**rps-26, Small ribosomal subunit protein eS26, Neurospora crassa [P21772]**

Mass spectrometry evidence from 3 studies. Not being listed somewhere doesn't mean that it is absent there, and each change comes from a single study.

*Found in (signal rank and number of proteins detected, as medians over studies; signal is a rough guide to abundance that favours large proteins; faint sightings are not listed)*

- cultured cells: #790 of 3200 (2 studies, 400 to 1200)
- mycelium: #1400 of 3600 (1 study)
- conidia: #1900 of 3600 (1 study)